== Protein MGA1 (MGA1) in Saccharomyces cerevisiae [P53050] ==

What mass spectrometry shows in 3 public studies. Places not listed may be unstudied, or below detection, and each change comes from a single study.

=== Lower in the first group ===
Saccharomyces cerevisiae cells; 2 h recovery vs YPE growth, wild type: 1.9× (n=3)

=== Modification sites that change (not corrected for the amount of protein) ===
S209 phosphorylation (P53050): Saccharomyces cerevisiae cells grown in synthetic dextrose complete medium; rapamycin for 1 h vs untreated, in npr1 deletion cells: 1.8× higher (n=3)
S209 phosphorylation (P53050): Saccharomyces cerevisiae wild-type cells grown in synthetic dextrose complete medium; nitrogen starvation vs exponential growth, wild type: 1.7× higher (n=6)